## LacCer 18:1;O2/24:0

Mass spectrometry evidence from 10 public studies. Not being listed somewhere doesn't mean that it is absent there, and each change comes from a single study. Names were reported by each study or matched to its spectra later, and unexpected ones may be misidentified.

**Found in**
- liver (Mus musculus); 2 studies
- blood plasma (Mus musculus); 2 studies
- blood plasma (Canis lupus familiaris); 1 study
- blood plasma (Homo sapiens); 1 study
- dermal fibroblasts (Homo sapiens); 1 study
- iPSC-derived microglia (Homo sapiens); 1 study
- HEK293 cells (Homo sapiens); 1 study
- cortical neurons (Mus musculus); 1 study
- choroid/RPE (Mus musculus); 1 study
- retina (Mus musculus); 1 study
- cortex (Mus musculus); 1 study

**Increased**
- GOLPH3 overexpression vs untreated [human dermal fibroblasts]: 1.6x (n=3)
- GBA1 knockout vs wild type [human iPSC-derived microglia-like cells (iMG)]: 3.1x (n=3)

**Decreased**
- serine/glycine-free vs control high fat diet, both with vehicle [liver of adult male C57BL/6J mice]: 1.6x (n=10)